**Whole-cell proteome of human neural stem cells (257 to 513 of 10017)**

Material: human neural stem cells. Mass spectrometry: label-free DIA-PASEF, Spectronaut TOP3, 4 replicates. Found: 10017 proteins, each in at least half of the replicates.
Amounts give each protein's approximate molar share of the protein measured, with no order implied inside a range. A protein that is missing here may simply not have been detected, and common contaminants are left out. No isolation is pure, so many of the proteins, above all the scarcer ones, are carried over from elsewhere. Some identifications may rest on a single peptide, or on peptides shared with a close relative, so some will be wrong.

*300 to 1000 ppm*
AARS1, Alanine--tRNA ligase, cytoplasmic  usual location: cytoplasm and nucleus
ACLY, ATP-citrate synthase  usual location: cytoplasm and cytosol
ACOT7, Cytosolic acyl coenzyme A thioester hydrolase  usual location: cytoplasm and cytosol
ACTG1, Actin, cytoplasmic 2  usual location: cytoplasm and cytoskeleton
ACTN1, Alpha-actinin-1  usual location: cytoplasm and cytoskeleton
ACTR2, Actin-related protein 2  usual location: cytoplasm and cytoskeleton
ACTR3, Actin-related protein 3  usual location: cytoplasm and cytoskeleton
ADSS2, Adenylosuccinate synthetase isozyme 2  usual location: cytoplasm and mitochondrion
AIFM1, Apoptosis-inducing factor 1, mitochondrial  usual location: mitochondrion and cytoplasm
AKR1B1, Aldo-keto reductase family 1 member B1  usual location: cytoplasm
ALDH18A1, Delta-1-pyrroline-5-carboxylate synthase  usual location: mitochondrion
ALDH9A1, 4-trimethylaminobutyraldehyde dehydrogenase  usual location: cytoplasm and cytosol
ANP32B, Acidic leucine-rich nuclear phosphoprotein 32 family member B  usual location: nucleus and cytoplasm
ANP32E, Acidic leucine-rich nuclear phosphoprotein 32 family member E  usual location: cytoplasm and nucleus
ANXA6, Annexin A6  usual location: cytoplasm and melanosome
AP2B1, AP-2 complex subunit beta  usual location: cell membrane and membrane
APEH, Acylamino-acid-releasing enzyme  usual location: cytoplasm
APMAP, Adipocyte plasma membrane-associated protein  usual location: membrane
APRT, Adenine phosphoribosyltransferase  usual location: cytoplasm
ARHGDIA, Rho GDP-dissociation inhibitor 1  usual location: cytoplasm
ARPC4, Actin-related protein 2/3 complex subunit 4  usual location: cytoplasm and cytoskeleton
ATIC, Bifunctional purine biosynthesis protein ATIC  usual location: cytoplasm and cytosol
ATP1A1, Sodium/potassium-transporting ATPase subunit alpha-1  usual location: cell membrane and basolateral cell membrane
ATP5PD, ATP synthase peripheral stalk subunit d, mitochondrial  usual location: mitochondrion
ATP5PO, ATP synthase peripheral stalk subunit OSCP, mitochondrial  usual location: mitochondrion
BCAT1, Branched-chain-amino-acid aminotransferase, cytosolic  usual location: cytoplasm
BCLAF1, Bcl-2-associated transcription factor 1  usual location: cytoplasm and nucleus
BLM, RecQ-like DNA helicase BLM  usual location: nucleus
BLMH, Bleomycin hydrolase  usual location: cytoplasm and cytoplasmic granule
BUB3, Mitotic checkpoint protein BUB3  usual location: nucleus and chromosome
BZW1, eIF5-mimic protein 2
CACNG6, Voltage-dependent calcium channel gamma-6 subunit  usual location: cell membrane
CACYBP, Calcyclin-binding protein  usual location: nucleus and cytoplasm
CAPRIN1, Caprin-1  usual location: cytoplasm and cytoplasmic ribonucleoprotein granule
CAPZB, F-actin-capping protein subunit beta  usual location: cytoplasm and cytoskeleton
CCAR2, Cell cycle and apoptosis regulator protein 2  usual location: nucleus and cytoplasm
CCT5, T-complex protein 1 subunit epsilon  usual location: cytoplasm and cytoskeleton
CCT7, T-complex protein 1 subunit eta  usual location: cytoplasm
CDK1, Cyclin-dependent kinase 1  usual location: nucleus and cytoplasm
CEP76, Centrosomal protein of 76 kDa  usual location: cytoplasm and cytoskeleton
CIRBP, Cold-inducible RNA-binding protein  usual location: nucleus and nucleoplasm
CKAP4, Cytoskeleton-associated protein 4  usual location: endoplasmic reticulum and cell membrane
CKB, Creatine kinase B-type  usual location: cytoplasm and cytosol
CLIC4, Chloride intracellular channel protein 4  usual location: cytoplasm and cytoskeleton
CLTC, Clathrin heavy chain 1  usual location: cytoplasmic vesicle membrane and membrane
CNDP2, Cytosolic non-specific dipeptidase  usual location: cytoplasm
COPA, Coatomer subunit alpha  usual location: cytoplasm and Golgi
COPB2, Coatomer subunit beta'  usual location: cytoplasm and cytosol
CORO1C, Coronin-1C  usual location: cell membrane and cell projection
COTL1, Coactosin-like protein  usual location: cytoplasm and cytoskeleton
COX7A2, Cytochrome c oxidase subunit 7A2, mitochondrial  usual location: mitochondrion
CRABP2, Cellular retinoic acid-binding protein 2  usual location: cytoplasm and endoplasmic reticulum
CTNNA1, Catenin alpha-1  usual location: cytoplasm and cytoskeleton
CYB5R3, NADH-cytochrome b5 reductase 3  usual location: endoplasmic reticulum and mitochondrion
DAD1, Dolichyl-diphosphooligosaccharide--protein glycosyltransferase subunit DAD1  usual location: endoplasmic reticulum
DDAH2, Putative hydrolase DDAH2  usual location: cytoplasm and mitochondrion
DDB1, DNA damage-binding protein 1  usual location: cytoplasm and nucleus
DDX17, Probable ATP-dependent RNA helicase DDX17  usual location: nucleus and nucleolus
DDX5, Probable ATP-dependent RNA helicase DDX5  usual location: nucleus and nucleolus
DHCR24, Delta(24)-sterol reductase  usual location: endoplasmic reticulum and Golgi
DNAJA1, DnaJ homolog subfamily A member 1  usual location: membrane and cytoplasm
DSTN, Destrin
DYNC1I2, Cytoplasmic dynein 1 intermediate chain 2  usual location: cytoplasm and cytoskeleton
EEF1A1, Elongation factor 1-alpha 1  usual location: cytoplasm and nucleus
EEF1B2, Elongation factor 1-beta
EIF2S1, Eukaryotic translation initiation factor 2 subunit 1  usual location: cytoplasm and stress granule
EIF2S2, Eukaryotic translation initiation factor 2 subunit 2  usual location: cytoplasm and cytosol
EIF3B, Eukaryotic translation initiation factor 3 subunit B  usual location: cytoplasm and stress granule
EIF3E, Eukaryotic translation initiation factor 3 subunit E  usual location: cytoplasm and nucleus
EIF3F, Eukaryotic translation initiation factor 3 subunit F  usual location: cytoplasm
EIF3J, Eukaryotic translation initiation factor 3 subunit J  usual location: cytoplasm
EIF4B, Eukaryotic translation initiation factor 4B
EIF4G1, Eukaryotic translation initiation factor 4 gamma 1  usual location: cytoplasm and nucleus
EIF4G2, Eukaryotic translation initiation factor 4 gamma 2
ELAVL1, ELAV-like protein 1  usual location: cytoplasm and nucleus
ERH, Enhancer of rudimentary homolog  usual location: nucleus
ERLIN2, Erlin-2  usual location: endoplasmic reticulum
ESD, S-formylglutathione hydrolase  usual location: cytoplasm and cytoplasmic vesicle
ETF1, Eukaryotic peptide chain release factor subunit 1  usual location: cytoplasm
EWSR1, RNA-binding protein EWS  usual location: nucleus and cytoplasm
FADS2, Acyl-CoA 6-desaturase  usual location: endoplasmic reticulum
FDPS, Farnesyl pyrophosphate synthase  usual location: cytoplasm
FEN1, Flap endonuclease 1  usual location: nucleus and nucleolus
FKBP10, Peptidyl-prolyl cis-trans isomerase FKBP10  usual location: endoplasmic reticulum
FLNB, Filamin-B  usual location: cytoplasm and cell cortex
FUS, RNA-binding protein FUS  usual location: nucleus
G3BP1, Ras GTPase-activating protein-binding protein 1  usual location: cytoplasm and cytosol
GART, Trifunctional purine biosynthetic protein adenosine-3
GGH, Gamma-glutamyl hydrolase  usual location: secreted and extracellular space
GLRX3, Glutaredoxin-3  usual location: cytoplasm and cytosol
GMPS, GMP synthase [glutamine-hydrolyzing]  usual location: cytoplasm and cytosol
GNAI2, Guanine nucleotide-binding protein G(i) subunit alpha-2  usual location: cytoplasm and cytoskeleton
GPI, Glucose-6-phosphate isomerase  usual location: cytoplasm and secreted
HACD3, Very-long-chain (3R)-3-hydroxyacyl-CoA dehydratase 3  usual location: endoplasmic reticulum
HADHB, Trifunctional enzyme subunit beta, mitochondrial  usual location: mitochondrion and endoplasmic reticulum
HDGF, Hepatoma-derived growth factor  usual location: nucleus and cytoplasm
HMGCS1, Hydroxymethylglutaryl-CoA synthase, cytoplasmic  usual location: cytoplasm
HNRNPA0, Heterogeneous nuclear ribonucleoprotein A0  usual location: nucleus
HNRNPAB, Heterogeneous nuclear ribonucleoprotein A/B  usual location: nucleus and cytoplasm
HNRNPC, Heterogeneous nuclear ribonucleoproteins C1/C2  usual location: nucleus
HNRNPDL, Heterogeneous nuclear ribonucleoprotein D-like  usual location: nucleus and cytoplasm
HNRNPF, Heterogeneous nuclear ribonucleoprotein F  usual location: nucleus and nucleoplasm
HNRNPUL1, Heterogeneous nuclear ribonucleoprotein U-like protein 1  usual location: nucleus
HP1BP3, Heterochromatin protein 1-binding protein 3  usual location: nucleus and chromosome
HSD17B4, Peroxisomal multifunctional enzyme type 2  usual location: peroxisome
HSPA2, Heat shock-related 70 kDa protein 2  usual location: cytoplasm and cytoskeleton
HSPA4, Heat shock 70 kDa protein 4  usual location: cytoplasm
IARS1, Isoleucine--tRNA ligase, cytoplasmic  usual location: cytoplasm and cytosol
IDH2, Isocitrate dehydrogenase [NADP], mitochondrial  usual location: mitochondrion
IDI1, Isopentenyl-diphosphate Delta-isomerase 1  usual location: peroxisome
IGF2BP2, Insulin-like growth factor 2 mRNA-binding protein 2  usual location: nucleus and cytoplasm
IGF2BP3, Insulin-like growth factor 2 mRNA-binding protein 3  usual location: nucleus and cytoplasm
ILF2, Interleukin enhancer-binding factor 2  usual location: nucleus and nucleolus
IMMT, MICOS complex subunit MIC60  usual location: mitochondrion
IPO5, Importin-5  usual location: cytoplasm and nucleus
IPO7, Importin-7  usual location: cytoplasm and nucleus
IPO9, Importin-9  usual location: cytoplasm and nucleus
ISYNA1, Inositol-3-phosphate synthase 1  usual location: cytoplasm
KAT6B, Histone acetyltransferase KAT6B  usual location: nucleus
KPNA2, Importin subunit alpha-1  usual location: cytoplasm and nucleus
LBR, Delta(14)-sterol reductase LBR  usual location: nucleus and endoplasmic reticulum
LDHA, L-lactate dehydrogenase A chain  usual location: cytoplasm
LMAN1, Protein ERGIC-53  usual location: endoplasmic reticulum and Golgi
LMNB2, Lamin-B2  usual location: nucleus
LRRC59, Leucine-rich repeat-containing protein 59  usual location: microsome membrane and endoplasmic reticulum
LTA4H, Leukotriene A-4 hydrolase  usual location: cytoplasm
LUC7L2, Putative RNA-binding protein Luc7-like 2  usual location: nucleus and nucleoplasm
MARS1, Methionine--tRNA ligase, cytoplasmic  usual location: cytoplasm and cytosol
MAT2A, S-adenosylmethionine synthase isoform type-2
MCM5, DNA replication licensing factor MCM5  usual location: nucleus and chromosome
MIEN1, Migration and invasion enhancer 1  usual location: cytoplasm and cytosol
MOGS, Mannosyl-oligosaccharide glucosidase  usual location: endoplasmic reticulum
MSH2, DNA mismatch repair protein Msh2  usual location: nucleus and chromosome
MSI1, RNA-binding protein Musashi homolog 1  usual location: cytoplasm and nucleus
MSN, Moesin  usual location: cell membrane and cytoplasm
MTHFD1, C-1-tetrahydrofolate synthase, cytoplasmic  usual location: cytoplasm
MYH10, Myosin-10  usual location: cell projection and lamellipodium
MYH9, Myosin-9  usual location: cytoplasm and cytoskeleton
NAP1L4, Nucleosome assembly protein 1-like 4  usual location: nucleus and cytoplasm
NIPSNAP1, Protein NipSnap homolog 1  usual location: mitochondrion
NPEPPS, Puromycin-sensitive aminopeptidase  usual location: cytoplasm and cytosol
NUDC, Nuclear migration protein nudC  usual location: cytoplasm and cytoskeleton
NUDT21, Cleavage and polyadenylation specificity factor subunit 5  usual location: nucleus and cytoplasm
NUP93, Nuclear pore complex protein Nup93  usual location: nucleus and nuclear pore complex
OLA1, Obg-like ATPase 1  usual location: cytoplasm and nucleus
OXSR1, Serine/threonine-protein kinase OSR1  usual location: cytoplasm
PABPC1, Polyadenylate-binding protein 1  usual location: cytoplasm and stress granule
PAFAH1B1, Platelet-activating factor acetylhydrolase IB subunit beta  usual location: cytoplasm and cytoskeleton
PARK7, Parkinson disease protein 7  usual location: cell membrane and cytoplasm
PEBP1, Phosphatidylethanolamine-binding protein 1  usual location: cytoplasm
PFN2, Profilin-2  usual location: cytoplasm and cytoskeleton
PLD3, 5'-3' exonuclease PLD3  usual location: endoplasmic reticulum and lysosome
POTEF, POTE ankyrin domain family member F  usual location: cytoplasm and cell cortex
PPA1, Inorganic pyrophosphatase  usual location: cytoplasm
PPM1G, Protein phosphatase 1G  usual location: cytoplasm and membrane
PPP2R1A, Serine/threonine-protein phosphatase 2A 65 kDa regulatory subunit A alpha isoform  usual location: cytoplasm and nucleus
PRMT1, Protein arginine N-methyltransferase 1  usual location: nucleus and nucleoplasm
PRPF19, Pre-mRNA-processing factor 19  usual location: nucleus and nucleoplasm
PRPF8, Pre-mRNA-processing-splicing factor 8  usual location: nucleus
PSMA2, Proteasome subunit alpha type-2  usual location: cytoplasm and nucleus
PSMA3, Proteasome subunit alpha type-3  usual location: cytoplasm and nucleus
PSMA4, Proteasome subunit alpha type-4  usual location: cytoplasm and nucleus
PSMB5, Proteasome subunit beta type-5  usual location: cytoplasm and nucleus
PSMC6, 26S proteasome regulatory subunit 10B  usual location: cytoplasm and nucleus
PSMD1, 26S proteasome non-ATPase regulatory subunit 1
PSMD2, 26S proteasome non-ATPase regulatory subunit 2
PSMD3, 26S proteasome non-ATPase regulatory subunit 3
PSMD7, 26S proteasome non-ATPase regulatory subunit 7
PTMS, Parathymosin
PUF60, Poly(U)-binding-splicing factor PUF60  usual location: nucleus
QKI, KH domain-containing RNA-binding protein QKI  usual location: nucleus and cytoplasm
RAB10, Ras-related protein Rab-10  usual location: cytoplasmic vesicle membrane and Golgi
RAB15, Ras-related protein Rab-15  usual location: cell membrane
RAP1A, Ras-related protein Rap-1A  usual location: cell membrane and cytoplasm
RBBP4, Histone-binding protein RBBP4  usual location: nucleus and chromosome
RBM39, RNA-binding protein 39  usual location: nucleus
RCC1, Regulator of chromosome condensation  usual location: nucleus and chromosome
RCN2, Reticulocalbin-2  usual location: endoplasmic reticulum
RPA1, Replication protein A 70 kDa DNA-binding subunit  usual location: nucleus and pml body
RPL13A, Large ribosomal subunit protein uL13  usual location: cytoplasm
RPL19, Large ribosomal subunit protein eL19  usual location: cytoplasm
RPL21, Large ribosomal subunit protein eL21  usual location: cytoplasm and cytosol
RPL27, Large ribosomal subunit protein eL27  usual location: cytoplasm and cytosol
RPL27A, Large ribosomal subunit protein uL15  usual location: cytoplasm
RPL32, Large ribosomal subunit protein eL32  usual location: cytoplasm
RPL34, Large ribosomal subunit protein eL34  usual location: cytoplasm and cytosol
RPL35, Large ribosomal subunit protein uL29  usual location: cytoplasm
RPL8, Large ribosomal subunit protein uL2  usual location: cytoplasm
RPLP0, Large ribosomal subunit protein uL10  usual location: nucleus and cytoplasm
RPN2, Dolichyl-diphosphooligosaccharide--protein glycosyltransferase subunit 2  usual location: endoplasmic reticulum
RPS12, Small ribosomal subunit protein eS12  usual location: cytoplasm and nucleus
RPS23, Small ribosomal subunit protein uS12  usual location: cytoplasm and cytosol
RPS24, Small ribosomal subunit protein eS24  usual location: cytoplasm and nucleus
RPS5, Small ribosomal subunit protein uS7  usual location: cytoplasm and nucleus
RRM1, Ribonucleoside-diphosphate reductase large subunit  usual location: cytoplasm
RTCB, RNA-splicing ligase RtcB homolog  usual location: nucleus and cytoplasm
RTN4, Reticulon-4  usual location: endoplasmic reticulum and cell membrane
RTRAF, RNA transcription, translation and transport factor protein  usual location: nucleus and cytoplasm
SAE1, SUMO-activating enzyme subunit 1  usual location: nucleus
SALL2, Sal-like protein 2  usual location: nucleus
SCD, Stearoyl-CoA desaturase  usual location: endoplasmic reticulum
SEPTIN11, Septin-11  usual location: cytoplasm and cytoskeleton
SEPTIN2, Septin-2  usual location: cytoplasm and cytoskeleton
SEPTIN9, Septin-9  usual location: cytoplasm and cytoskeleton
SERBP1, SERPINE1 mRNA-binding protein 1  usual location: cytoplasm and nucleus
SF3B1, Splicing factor 3B subunit 1  usual location: nucleus
SFXN1, Sideroflexin-1  usual location: mitochondrion
SGTA, Small glutamine-rich tetratricopeptide repeat-containing protein alpha  usual location: cytoplasm and nucleus
SHMT2, Serine hydroxymethyltransferase, mitochondrial  usual location: mitochondrion and cytoplasm
SKP1, S-phase kinase-associated protein 1
SLC25A1, Tricarboxylate transport protein, mitochondrial  usual location: mitochondrion
SLC25A13, Electrogenic aspartate/glutamate antiporter SLC25A13, mitochondrial  usual location: mitochondrion
SLC2A1, Solute carrier family 2, facilitated glucose transporter member 1  usual location: cell membrane and melanosome
SMAP, Small acidic protein
SND1, Staphylococcal nuclease domain-containing protein 1  usual location: cytoplasm and nucleus
SNRNP200, U5 small nuclear ribonucleoprotein 200 kDa helicase  usual location: nucleus
SNRNP70, U1 small nuclear ribonucleoprotein 70 kDa  usual location: nucleus and nucleoplasm
SNRPA1, U2 small nuclear ribonucleoprotein A'  usual location: nucleus
SNRPD1, Small nuclear ribonucleoprotein Sm D1  usual location: cytoplasm and cytosol
SNRPD2, Small nuclear ribonucleoprotein Sm D2  usual location: cytoplasm and cytosol
SNRPF, Small nuclear ribonucleoprotein F  usual location: cytoplasm and cytosol
SPCS1, Signal peptidase complex subunit 1  usual location: endoplasmic reticulum
SPTAN1, Spectrin alpha chain, non-erythrocytic 1  usual location: cytoplasm and cytoskeleton
SPTBN1, Spectrin beta chain, non-erythrocytic 1  usual location: cytoplasm and cytoskeleton
SRSF2, Serine/arginine-rich splicing factor 2  usual location: nucleus and nucleoplasm
SRSF3, Serine/arginine-rich splicing factor 3  usual location: nucleus and cytoplasm
SRSF5, Serine/arginine-rich splicing factor 5  usual location: nucleus
SSBP1, Single-stranded DNA-binding protein, mitochondrial  usual location: mitochondrion
STMN1, Stathmin  usual location: cytoplasm and cytoskeleton
STOML2, Stomatin-like protein 2, mitochondrial  usual location: cell membrane and mitochondrion
SYNCRIP, Heterogeneous nuclear ribonucleoprotein Q  usual location: cytoplasm and microsome
TALDO1, Transaldolase  usual location: nucleus and cytoplasm
TARDBP, TAR DNA-binding protein 43  usual location: nucleus and cytoplasm
TBCB, Tubulin-folding cofactor B  usual location: cytoplasm and cytoskeleton
TCOF1, Treacle protein  usual location: nucleus and nucleolus
TECR, Very-long-chain enoyl-CoA reductase  usual location: endoplasmic reticulum
TMED10, Transmembrane emp24 domain-containing protein 10  usual location: endoplasmic reticulum and Golgi
TMEM109, Voltage-gated monoatomic cation channel TMEM109  usual location: nucleus and endoplasmic reticulum
TMX1, Thioredoxin-related transmembrane protein 1  usual location: endoplasmic reticulum and mitochondrion
TNPO1, Transportin-1  usual location: cytoplasm and nucleus
TPD52L2, Tumor protein D54
TPM3, Tropomyosin alpha-3 chain  usual location: cytoplasm and cytoskeleton
TUBB2A, Tubulin beta-2A chain  usual location: cytoplasm and cytoskeleton
TUBB3, Tubulin beta-3 chain  usual location: cytoplasm and cytoskeleton
TXNRD1, Thioredoxin reductase 1, cytoplasmic  usual location: cytoplasm and nucleus
U2AF2, Splicing factor U2AF 65 kDa subunit  usual location: nucleus
UBA2, SUMO-activating enzyme subunit 2  usual location: cytoplasm and nucleus
UBE2N, Ubiquitin-conjugating enzyme E2 N  usual location: nucleus and cytoplasm
UCHL1, Ubiquitin carboxyl-terminal hydrolase isozyme L1  usual location: cytoplasm and endoplasmic reticulum
UGGT1, UDP-glucose:glycoprotein glucosyltransferase 1  usual location: endoplasmic reticulum
UQCRC1, Cytochrome b-c1 complex subunit 1, mitochondrial  usual location: mitochondrion
USP5, Ubiquitin carboxyl-terminal hydrolase 5  usual location: cytoplasm and stress granule
VDAC1, Non-selective voltage-gated ion channel VDAC1  usual location: mitochondrion and cell membrane
VDAC3, Non-selective voltage-gated ion channel VDAC3  usual location: mitochondrion and membrane
WDR1, WD repeat-containing protein 1  usual location: cytoplasm and cytoskeleton
XRN2, 5'-3' exoribonuclease 2  usual location: nucleus and nucleolus
ZNF207, BUB3-interacting and GLEBS motif-containing protein ZNF207  usual location: nucleus and chromosome